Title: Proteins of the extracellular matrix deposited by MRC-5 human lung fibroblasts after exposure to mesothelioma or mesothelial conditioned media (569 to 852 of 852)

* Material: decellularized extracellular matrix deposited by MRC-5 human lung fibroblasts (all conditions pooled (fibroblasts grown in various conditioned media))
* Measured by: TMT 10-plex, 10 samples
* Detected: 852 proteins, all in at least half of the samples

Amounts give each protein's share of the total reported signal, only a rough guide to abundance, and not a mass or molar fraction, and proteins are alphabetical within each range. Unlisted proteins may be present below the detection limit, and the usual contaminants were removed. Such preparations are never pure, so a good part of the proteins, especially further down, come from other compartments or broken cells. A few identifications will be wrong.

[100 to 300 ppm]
* ABCD3, ATP-binding cassette sub-family D member 3 — known location: peroxisome
* ACSL3, Fatty acid CoA ligase Acsl3 — known location: mitochondrion and peroxisome
* ACTR1A, Alpha-centractin — known location: cytoplasm and cytoskeleton
* ADAMTSL1, ADAMTS-like protein 1 — known location: secreted and extracellular space
* ADAR, Double-stranded RNA-specific adenosine deaminase — known location: cytoplasm and nucleus
* AIMP2, Aminoacyl tRNA synthase complex-interacting multifunctional protein 2 — known location: cytoplasm and cytosol
* ALDH2, Aldehyde dehydrogenase, mitochondrial — known location: mitochondrion
* ALYREF, THO complex subunit 4 — known location: nucleus and cytoplasm
* ANGPTL2, Angiopoietin-related protein 2 — known location: secreted
* AP2A1, AP-2 complex subunit alpha-1 — known location: cell membrane and membrane
* AP2B1/AP1B1, AP-2 complex subunit beta — known location: cell membrane and membrane
* APMAP, Adipocyte plasma membrane-associated protein — known location: membrane
* APOE, Apolipoprotein E — known location: secreted and extracellular space
* ARCN1, Coatomer subunit delta — known location: cytoplasm and Golgi
* ARHGAP17, Rho GTPase-activating protein 17 — known location: membrane and cytoplasm
* ATP2B4/ATP2B1, Plasma membrane calcium-transporting ATPase 4 — known location: cell membrane and cell projection
* ATP5F1C, ATP synthase F(1) complex subunit gamma, mitochondrial — known location: mitochondrion
* ATP5PB, ATP synthase peripheral stalk subunit b, mitochondrial — known location: mitochondrion
* ATP5PF, ATP synthase peripheral stalk subunit F6, mitochondrial — known location: mitochondrion
* ATP6V0A1, V-type proton ATPase 116 kDa subunit a 1 — known location: cytoplasmic vesicle and clathrin-coated vesicle membrane
* BRIX1, Ribosome biogenesis protein BRX1 homolog — known location: nucleus and nucleolus
* CAPNS1, Calpain small subunit 1 — known location: cytoplasm and cell membrane
* CARD19, Caspase recruitment domain-containing protein 19 — known location: nucleus and endoplasmic reticulum
* CAVIN2, Caveolae-associated protein 2 — known location: cytoplasm and cytosol
* CBX3, Chromobox protein homolog 3 — known location: nucleus
* CCT4, T-complex protein 1 subunit delta — known location: cytoplasm and melanosome
* CCT5, T-complex protein 1 subunit epsilon — known location: cytoplasm and cytoskeleton
* CEBPB/CEBPD/CEBPE/…, CCAAT/enhancer-binding protein beta — known location: nucleus and cytoplasm
* CHTOP, Chromatin target of PRMT1 protein — known location: nucleus and nucleolus
* CKB, Creatine kinase B-type — known location: cytoplasm and cytosol
* CNTNAP1, Contactin-associated protein 1 — known location: membrane and cell junction
* COL8A1, Collagen alpha-1(VIII) chain — known location: secreted and extracellular space
* COPB1, Coatomer subunit beta — known location: cytoplasm and Golgi
* COPE, Coatomer subunit epsilon — known location: cytoplasm and Golgi
* COPG1, Coatomer subunit gamma-1 — known location: cytoplasm and Golgi
* CORO2B, Coronin-2B — known location: cytoplasm and cytoskeleton
* COX6B1, Cytochrome c oxidase subunit 6B1 — known location: mitochondrion
* CPT1A, Carnitine O-palmitoyltransferase 1, liver isoform — known location: mitochondrion
* CS, Citrate synthase, mitochondrial — known location: mitochondrion
* CSDE1, Cold shock domain-containing protein E1 — known location: cytoplasm and stress granule
* CSNK2A2, Casein kinase II subunit alpha' — known location: nucleus and cytoplasm
* CSNK2B, Casein kinase II subunit beta — known location: nucleus
* CSPG4, Chondroitin sulfate proteoglycan 4 — known location: cell membrane and apical cell membrane
* CSTB, Cystatin-B — known location: cytoplasm and nucleus
* CTBP1/CTBP2, C-terminal-binding protein 1 — known location: cytoplasm and nucleus
* CTNNB1/JUP, Catenin beta-1 — known location: cytoplasm and nucleus
* CYC1, Cytochrome c1, heme protein, mitochondrial — known location: mitochondrion
* CYFIP1/CYFIP2, Cytoplasmic FMR1-interacting protein 1 — known location: cytoplasm and perinuclear region
* DDB1, DNA damage-binding protein 1 — known location: cytoplasm and nucleus
* DDX1, ATP-dependent RNA helicase DDX1 — known location: nucleus and cytoplasm
* DDX18, ATP-dependent RNA helicase DDX18 — known location: nucleus and nucleolus
* DDX23, Probable ATP-dependent RNA helicase DDX23 — known location: nucleus and chromosome
* DDX50, ATP-dependent RNA helicase DDX50 — known location: nucleus and nucleolus
* DEK, Protein DEK — known location: nucleus
* DKC1, H/ACA ribonucleoprotein complex subunit DKC1 — known location: nucleus and nucleolus
* DNAJA2, DnaJ homolog subfamily A member 2 — known location: membrane
* DNAJC11, DnaJ homolog subfamily C member 11 — known location: mitochondrion
* DPM1, Dolichol-phosphate mannosyltransferase subunit 1 — known location: endoplasmic reticulum
* DPP4, Dipeptidyl peptidase 4 — known location: secreted and cell membrane
* DPYSL2, Dihydropyrimidinase-related protein 2 — known location: cytoplasm and cytosol
* DYNC1I2, Cytoplasmic dynein 1 intermediate chain 2 — known location: cytoplasm and cytoskeleton
* EBNA1BP2, Probable rRNA-processing protein EBP2 — known location: nucleus and nucleolus
* ECM1, Extracellular matrix protein 1 — known location: secreted and extracellular space
* EEF1E1, Eukaryotic translation elongation factor 1 epsilon-1 — known location: cytoplasm and cytosol
* EIF2S1, Eukaryotic translation initiation factor 2 subunit 1 — known location: cytoplasm and stress granule
* EIF3C/EIF3CL, Eukaryotic translation initiation factor 3 subunit C — known location: cytoplasm
* EIF3I, Eukaryotic translation initiation factor 3 subunit I — known location: cytoplasm
* EIF4G2, Eukaryotic translation initiation factor 4 gamma 2
* ELOB, Elongin-B — known location: nucleus
* EPB41L2/EPB41/EPB41L3, Band 4.1-like protein 2 — known location: cytoplasm and cytoskeleton
* ERGIC1, Endoplasmic reticulum-Golgi intermediate compartment protein 1 — known location: endoplasmic reticulum and Golgi
* FARSA, Phenylalanine--tRNA ligase alpha subunit — known location: cytoplasm
* FBL/FBLL1, rRNA 2'-O-methyltransferase fibrillarin — known location: nucleus and nucleolus
* FGF5, Fibroblast growth factor 5 — known location: secreted
* FHL2, Four and a half LIM domains protein 2 — known location: cytoplasm and nucleus
* GALE, UDP-glucose 4-epimerase
* GCN1, Stalled ribosome sensor GCN1 — known location: cytoplasm
* GDF15, Growth/differentiation factor 15 — known location: secreted
* GLB1, Beta-galactosidase — known location: lysosome and cytoplasm
* GTF2I, General transcription factor II-I — known location: cytoplasm and nucleus
* GTPBP4, GTP-binding protein 4 — known location: nucleus and nucleolus
* H1-10, Histone H1.10 — known location: nucleus and chromosome
* H1-2, Histone H1.2 — known location: nucleus and chromosome
* HACD3, Very-long-chain (3R)-3-hydroxyacyl-CoA dehydratase 3 — known location: endoplasmic reticulum
* HDLBP, Vigilin — known location: cytoplasm and nucleus
* HMGN4, High mobility group nucleosome-binding domain-containing protein 4 — known location: nucleus
* HNRNPDL, Heterogeneous nuclear ribonucleoprotein D-like — known location: nucleus and cytoplasm
* HNRNPUL1, Heterogeneous nuclear ribonucleoprotein U-like protein 1 — known location: nucleus
* HSD17B10, 3-hydroxyacyl-CoA dehydrogenase type-2 — known location: mitochondrion
* HSD17B12, Very-long-chain 3-oxoacyl-CoA reductase — known location: endoplasmic reticulum
* IGF2BP1, Insulin-like growth factor 2 mRNA-binding protein 1 — known location: nucleus and cytoplasm
* IGFBP7, Insulin-like growth factor-binding protein 7 — known location: secreted
* IKBIP, Inhibitor of nuclear factor kappa-B kinase-interacting protein — known location: endoplasmic reticulum
* ITGA5, Integrin alpha-5 — known location: cell membrane and cell junction
* KARS1, Lysine--tRNA ligase — known location: cytoplasm and cytosol
* KHDRBS3, KH domain-containing, RNA-binding, signal transduction-associated protein 3 — known location: nucleus
* KIDINS220, Kinase D-interacting substrate of 220 kDa — known location: membrane and late endosome
* KLC1/KLC2, Kinesin light chain 1 — known location: cell projection and growth cone
* KRAS/HRAS/NRAS, GTPase KRas — known location: cell membrane and endomembrane system
* LAMTOR1, Ragulator complex protein LAMTOR1 — known location: lysosome and late endosome membrane
* LAMTOR2, Ragulator complex protein LAMTOR2 — known location: late endosome membrane and lysosome
* LASP1, LIM and SH3 domain protein 1 — known location: cytoplasm and cell cortex
* LEMD2, LEM domain-containing protein 2 — known location: nucleus and cytoplasm
* LMAN2, Vesicular integral-membrane protein VIP36 — known location: endoplasmic reticulum and Golgi
* LOXL3, Lysyl oxidase homolog 3 — known location: secreted and extracellular space
* LSAMP, Limbic system-associated membrane protein — known location: cell membrane
* LUZP1, Leucine zipper protein 1 — known location: cytoplasm and cytoskeleton
* MACF1, Microtubule-actin cross-linking factor 1, isoforms 1/2/3/4/5 — known location: cytoplasm and cytoskeleton
* MAMDC2, MAM domain-containing protein 2 — known location: secreted and extracellular space
* MAP7D1, MAP7 domain-containing protein 1 — known location: cytoplasm and cytoskeleton
* MAPK3, Mitogen-activated protein kinase 3 — known location: cytoplasm and nucleus
* MECP2, Methyl-CpG-binding protein 2 — known location: nucleus
* MGST1, Microsomal glutathione S-transferase 1 — known location: endoplasmic reticulum and mitochondrion
* MIF, Macrophage migration inhibitory factor — known location: secreted and cytoplasm
* MRPL15, Large ribosomal subunit protein uL15m — known location: mitochondrion
* MRPS5, Small ribosomal subunit protein uS5m — known location: mitochondrion
* MTDH, Protein LYRIC — known location: endoplasmic reticulum and nucleus
* MYL6B, Myosin light chain 6B
* MYO5A, Unconventional myosin-Va
* NAP1L1/NAP1L4, Nucleosome assembly protein 1-like 1 — known location: nucleus and melanosome
* NDUFA2, NADH dehydrogenase [ubiquinone] 1 alpha subcomplex subunit 2 — known location: mitochondrion
* NDUFA7, NADH dehydrogenase [ubiquinone] 1 alpha subcomplex subunit 7 — known location: mitochondrion
* NDUFA8, NADH dehydrogenase [ubiquinone] 1 alpha subcomplex subunit 8 — known location: mitochondrion
* NDUFB3, NADH dehydrogenase [ubiquinone] 1 beta subcomplex subunit 3 — known location: mitochondrion
* NDUFB6, NADH dehydrogenase [ubiquinone] 1 beta subcomplex subunit 6 — known location: mitochondrion
* NDUFB7, NADH dehydrogenase [ubiquinone] 1 beta subcomplex subunit 7 — known location: mitochondrion
* NDUFS2, NADH dehydrogenase [ubiquinone] iron-sulfur protein 2, mitochondrial — known location: mitochondrion
* NDUFS5, NADH dehydrogenase [ubiquinone] iron-sulfur protein 5 — known location: mitochondrion
* NDUFS7, NADH dehydrogenase [ubiquinone] iron-sulfur protein 7, mitochondrial — known location: mitochondrion
* NDUFS8, NADH dehydrogenase [ubiquinone] iron-sulfur protein 8, mitochondrial — known location: mitochondrion
* NDUFV2, NADH dehydrogenase [ubiquinone] flavoprotein 2, mitochondrial — known location: mitochondrion
* NHP2, H/ACA ribonucleoprotein complex subunit 2 — known location: nucleus and nucleolus
* NIPSNAP2/NIPSNAP1, Protein NipSnap homolog 2 — known location: mitochondrion
* NME2P1/NME2/NME1, Putative nucleoside diphosphate kinase
* NOMO1/NOMO3/NOMO2, BOS complex subunit NOMO1 — known location: endoplasmic reticulum
* NOP2, 28S rRNA (cytosine(4447)-C(5))-methyltransferase — known location: nucleus and nucleolus
* NTM, Neurotrimin — known location: cell membrane
* OGDH, 2-oxoglutarate dehydrogenase complex component E1 — known location: mitochondrion and nucleus
* OSBPL8, Oxysterol-binding protein-related protein 8 — known location: endoplasmic reticulum and nucleus
* P3H1, Prolyl 3-hydroxylase 1 — known location: endoplasmic reticulum and secreted
* PCBP2/PCBP3, Poly(rC)-binding protein 2 — known location: nucleus and cytoplasm
* PCDHGA7, Protocadherin gamma-A7 — known location: cell membrane
* PCK2, Phosphoenolpyruvate carboxykinase [GTP], mitochondrial — known location: mitochondrion
* PCOLCE, Procollagen C-endopeptidase enhancer 1 — known location: secreted
* PDE5A, cGMP-specific 3',5'-cyclic phosphodiesterase
* PDGFRA/FLT3, Platelet-derived growth factor receptor alpha — known location: cell membrane and cell projection
* PDHA1, Pyruvate dehydrogenase E1 component subunit alpha, somatic form, mitochondrial — known location: mitochondrion
* PDHB, Pyruvate dehydrogenase E1 component subunit beta, mitochondrial — known location: mitochondrion
* PDIA4, Protein disulfide-isomerase A4 — known location: endoplasmic reticulum and melanosome
* PES1, Pescadillo homolog — known location: nucleus and nucleolus
* PGD, 6-phosphogluconate dehydrogenase, decarboxylating — known location: cytoplasm
* PGK1/PGK2, Phosphoglycerate kinase 1 — known location: cytoplasm and cytosol
* PGRMC1, Membrane-associated progesterone receptor component 1 — known location: microsome membrane and smooth endoplasmic reticulum membrane
* PHGDH, D-3-phosphoglycerate dehydrogenase
* PLAC9, Placenta-specific protein 9 — known location: secreted
* PLPP3, Phospholipid phosphatase 3 — known location: cell membrane and basolateral cell membrane
* PPP1CB/PPP1CC/PPP1CA, Serine/threonine-protein phosphatase PP1-beta catalytic subunit — known location: cytoplasm and nucleus
* PRDX4, Peroxiredoxin-4 — known location: cytoplasm and endoplasmic reticulum
* PRDX5, Peroxiredoxin-5, mitochondrial — known location: mitochondrion and cytoplasm
* PRKAR1A, cAMP-dependent protein kinase type I-alpha regulatory subunit — known location: cell membrane
* PRKCSH, Glucosidase 2 subunit beta — known location: endoplasmic reticulum
* PRNP, Major prion protein — known location: cell membrane and Golgi
* PSMC3, 26S proteasome regulatory subunit 6A — known location: cytoplasm and nucleus
* PSMD13, 26S proteasome non-ATPase regulatory subunit 13
* PTN, Pleiotrophin — known location: secreted
* QSOX1, Sulfhydryl oxidase 1 — known location: Golgi and secreted
* RAB10, Ras-related protein Rab-10 — known location: cytoplasmic vesicle membrane and Golgi
* RAB35, Ras-related protein Rab-35 — known location: cell membrane and membrane
* RAB6A/RAB6B/RAB39A, Ras-related protein Rab-6A — known location: Golgi and cytoplasmic vesicle
* RAB8A, Ras-related protein Rab-8A — known location: cell membrane and Golgi
* RAC1, Ras-related C3 botulinum toxin substrate 1 — known location: cell membrane and melanosome
* RBBP4/RBBP7, Histone-binding protein RBBP4 — known location: nucleus and chromosome
* RDH11, Retinol dehydrogenase 11 — known location: endoplasmic reticulum
* RECQL, ATP-dependent DNA helicase Q1 — known location: nucleus
* RNF213, E3 ubiquitin-protein ligase RNF213 — known location: cytoplasm and cytosol
* RPL39P5/RPL39, Putative ribosomal protein eL39-like 5
* RPS15, Small ribosomal subunit protein uS19 — known location: cytoplasm
* RPS4Y1, Small ribosomal subunit protein eS4, Y isoform 1
* RTN4, Reticulon-4 — known location: endoplasmic reticulum and cell membrane
* RTRAF, RNA transcription, translation and transport factor protein — known location: nucleus and cytoplasm
* S100A10, Protein S100-A10
* SAR1A/SAR1B, Small COPII coat GTPase SAR1A — known location: endoplasmic reticulum and Golgi
* SEC23A, Protein transport protein Sec23A — known location: cytoplasmic vesicle and copii-coated vesicle membrane
* SERBP1, SERPINE1 mRNA-binding protein 1 — known location: cytoplasm and nucleus
* SF3B6, Splicing factor 3B subunit 6 — known location: nucleus
* SH3BGRL3, SH3 domain-binding glutamic acid-rich-like protein 3 — known location: cytoplasm and cytosol
* SLC25A11, Mitochondrial 2-oxoglutarate/malate carrier protein — known location: mitochondrion
* SLC25A24, Mitochondrial adenyl nucleotide antiporter SLC25A24 — known location: mitochondrion
* SMCHD1, Structural maintenance of chromosomes flexible hinge domain-containing protein 1 — known location: chromosome
* SNRPD3, Small nuclear ribonucleoprotein Sm D3 — known location: cytoplasm and cytosol
* SOAT1, Sterol O-acyltransferase 1 — known location: endoplasmic reticulum
* SON, Protein SON — known location: nucleus
* SPATS2L, SPATS2-like protein — known location: cytoplasm and nucleus
* SPTAN1, Spectrin alpha chain, non-erythrocytic 1 — known location: cytoplasm and cytoskeleton
* SRM, Spermidine synthase
* SRPRA, Signal recognition particle receptor subunit alpha — known location: endoplasmic reticulum
* SRSF7, Serine/arginine-rich splicing factor 7 — known location: nucleus and cytoplasm
* SRSF9, Serine/arginine-rich splicing factor 9 — known location: nucleus
* SSR4, Translocon-associated protein subunit delta — known location: endoplasmic reticulum
* SUCLA2, Succinate--CoA ligase [ADP-forming] subunit beta, mitochondrial — known location: mitochondrion
* SUCLG1, Succinate--CoA ligase [ADP/GDP-forming] subunit alpha, mitochondrial — known location: mitochondrion
* SUN1, SUN domain-containing protein 1 — known location: nucleus
* SURF4, Surfeit locus protein 4 — known location: endoplasmic reticulum and Golgi
* SYNCRIP, Heterogeneous nuclear ribonucleoprotein Q — known location: cytoplasm and microsome
* TAGLN2, Transgelin-2
* TECR, Very-long-chain enoyl-CoA reductase — known location: endoplasmic reticulum
* THRAP3, Thyroid hormone receptor-associated protein 3 — known location: nucleus and nucleoplasm
* TMED7, Transmembrane emp24 domain-containing protein 7 — known location: endoplasmic reticulum and Golgi
* TMEM201, Transmembrane protein 201 — known location: nucleus and cytoplasm
* TOR1AIP1, Torsin-1A-interacting protein 1 — known location: nucleus
* TOR4A, Torsin-4A — known location: membrane
* TPM2, Tropomyosin beta chain — known location: cytoplasm and cytoskeleton
* TPM3, Tropomyosin alpha-3 chain — known location: cytoplasm and cytoskeleton
* TPP1, Tripeptidyl-peptidase 1 — known location: lysosome and melanosome
* TPT1, Translationally-controlled tumor protein — known location: cytoplasm
* TRA2A, Transformer-2 protein homolog alpha — known location: nucleus
* TRIO, Triple functional domain protein — known location: cytoplasm and cell projection
* TRPA1, Transient receptor potential cation channel subfamily A member 1 — known location: cell membrane
* TRPV2, Transient receptor potential cation channel subfamily V member 2 — known location: cell membrane and cytoplasm
* UBTF, Nucleolar transcription factor 1 — known location: nucleus and nucleolus
* UQCRC1, Cytochrome b-c1 complex subunit 1, mitochondrial — known location: mitochondrion
* UTRN, Utrophin — known location: postsynaptic cell membrane and cytoplasm
* VARS1, Valine--tRNA ligase
* VAT1, Synaptic vesicle membrane protein VAT-1 homolog — known location: cytoplasm and mitochondrion
* VPS35, Vacuolar protein sorting-associated protein 35 — known location: cytoplasm and membrane
* YBX1, Y-box-binding protein 1 — known location: cytoplasm and nucleus
* YWHAQ, 14-3-3 protein theta — known location: cytoplasm

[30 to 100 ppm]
* ACOT9, Acyl-coenzyme A thioesterase 9, mitochondrial — known location: mitochondrion
* AP3D1, AP-3 complex subunit delta-1 — known location: cytoplasm and Golgi
* BAG2, BAG family molecular chaperone regulator 2
* BAZ1B, Tyrosine-protein kinase BAZ1B — known location: nucleus
* CAP1, Adenylyl cyclase-associated protein 1 — known location: cell membrane
* CAPZB, F-actin-capping protein subunit beta — known location: cytoplasm and cytoskeleton
* CARS1, Cysteine--tRNA ligase, cytoplasmic — known location: cytoplasm
* CENPV, Centromere protein V — known location: chromosome and centromere
* CKAP5, Cytoskeleton-associated protein 5 — known location: cytoplasm and cytoskeleton
* DNAJA1, DnaJ homolog subfamily A member 1 — known location: membrane and cytoplasm
* DNTTIP1, Deoxynucleotidyltransferase terminal-interacting protein 1 — known location: nucleus
* EIF2AK2, Interferon-induced, double-stranded RNA-activated protein kinase — known location: cytoplasm and nucleus
* EIF4G1/EIF4G3, Eukaryotic translation initiation factor 4 gamma 1 — known location: cytoplasm and nucleus
* FAP, Prolyl endopeptidase FAP — known location: cell surface and cell membrane
* FGF2, Fibroblast growth factor 2 — known location: secreted and nucleus
* FLII, Protein flightless-1 homolog — known location: nucleus and cytoplasm
* G3BP1, Ras GTPase-activating protein-binding protein 1 — known location: cytoplasm and cytosol
* GALK1, Galactokinase
* HMG20A, High mobility group protein 20A — known location: nucleus
* INF2, Inverted formin-2 — known location: cytoplasm and perinuclear region
* LAMP1, Lysosome-associated membrane glycoprotein 1 — known location: lysosome and endosome membrane
* LRPPRC, Leucine-rich PPR motif-containing protein, mitochondrial — known location: mitochondrion and nucleus
* MCU, Calcium uniporter protein, mitochondrial — known location: mitochondrion
* MXRA8, Matrix remodeling-associated protein 8 — known location: cell membrane and cell junction
* MYADM, Myeloid-associated differentiation marker — known location: membrane
* MYO18A, Unconventional myosin-XVIIIa — known location: Golgi and cytoplasm
* NDUFA6, NADH dehydrogenase [ubiquinone] 1 alpha subcomplex subunit 6 — known location: mitochondrion
* NDUFB10, NADH dehydrogenase [ubiquinone] 1 beta subcomplex subunit 10 — known location: mitochondrion
* NUP93, Nuclear pore complex protein Nup93 — known location: nucleus and nuclear pore complex
* PALLD/MYPN, Palladin — known location: cytoplasm and cytoskeleton
* PCDH18, Protocadherin-18 — known location: cell membrane
* PGRMC2, Membrane-associated progesterone receptor component 2 — known location: membrane and nucleus
* PRPF6, Pre-mRNA-processing factor 6 — known location: nucleus and nucleoplasm
* PTK7, Inactive tyrosine-protein kinase 7 — known location: membrane and cell junction
* RAB11A/RAB11B, Ras-related protein Rab-11A — known location: cell membrane and endosome membrane
* RAB34, Ras-related protein Rab-34 — known location: cytoplasm and Golgi
* RBM39, RNA-binding protein 39 — known location: nucleus
* RRP1, Ribosomal RNA processing protein 1 homolog A — known location: nucleus and nucleolus
* SAFB, Scaffold attachment factor B1 — known location: nucleus
* SEC11A/SEC11B, Signal peptidase complex catalytic subunit SEC11A — known location: endoplasmic reticulum
* SEPTIN7/SEPTIN14, Septin-7 — known location: cytoplasm and chromosome
* SEPTIN9, Septin-9 — known location: cytoplasm and cytoskeleton
* SLC39A7, Zinc transporter SLC39A7 — known location: endoplasmic reticulum and Golgi
* SLTM, SAFB-like transcription modulator — known location: nucleus
* SNRNP200, U5 small nuclear ribonucleoprotein 200 kDa helicase — known location: nucleus
* SPTLC1, Serine palmitoyltransferase 1 — known location: endoplasmic reticulum
* SRP68, Signal recognition particle subunit SRP68 — known location: cytoplasm and nucleus
* SRSF10, Serine/arginine-rich splicing factor 10 — known location: nucleus and cytoplasm
* STT3B, Dolichyl-diphosphooligosaccharide--protein glycosyltransferase subunit STT3B — known location: endoplasmic reticulum
* TAP2, Antigen peptide transporter 2 — known location: endoplasmic reticulum
* TRIM28, Transcription intermediary factor 1-beta — known location: nucleus
* TSPO, Translocator protein — known location: mitochondrion
* UFL1, E3 UFM1-protein ligase 1 — known location: endoplasmic reticulum and cytoplasm
* YWHAB, 14-3-3 protein beta/alpha — known location: cytoplasm and melanosome

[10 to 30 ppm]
* ARVCF, Splicing regulator ARVCF — known location: cell junction and adherens junction
* LPCAT1, Lysophosphatidylcholine acyltransferase 1 — known location: endoplasmic reticulum and Golgi

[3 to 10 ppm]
* MTCH1, Mitochondrial carrier homolog 1 — known location: mitochondrion